## Ankyrin 2 (ANK2) in Chlorocebus sabaeus

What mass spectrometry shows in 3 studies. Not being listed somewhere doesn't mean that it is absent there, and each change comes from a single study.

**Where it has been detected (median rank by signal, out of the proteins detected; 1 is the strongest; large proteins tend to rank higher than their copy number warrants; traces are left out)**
Vero E6 cells (Chlorocebus sabaeus with Severe acute respiratory syndrome coronavirus 2): rank 1300 of 5200 (2 studies, 1100 to 1600)
Vero E6 cells: rank 1500 of 5100 (2 studies, 1200 to 1800)
COS-7 cells: rank 2700 of 7900 (1 study)